ARO10 Phenylpyruvate decarboxylase, Candida albicans

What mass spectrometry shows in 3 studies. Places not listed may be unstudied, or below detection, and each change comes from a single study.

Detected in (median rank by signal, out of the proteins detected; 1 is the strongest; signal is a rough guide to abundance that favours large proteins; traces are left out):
bone marrow-derived macrophages (Mus musculus with Candida albicans): no. 1900 of 9300 (1 study)
cultured cells: no. 1300 of 3800 (2 studies, 1200 to 1400)

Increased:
Lee medium vs YNB minimal medium, in Candida albicans SC5314 cells: 2.7× (n=4)
Spider medium vs YNB minimal medium, in Candida albicans SC5314 cells: 8.8× (n=4)
gid5 deletion vs wild type, in Candida albicans cells: 1.7× (n=3)
gid4 deletion vs wild type, before copper stress, in Candida albicans cells: 1.7× (n=3)
gid4 deletion vs wild type, 15 min copper stress, in Candida albicans cells: 1.8× (n=3)
gid4 deletion vs wild type, 60 min copper stress, in Candida albicans cells: 1.7× (n=2)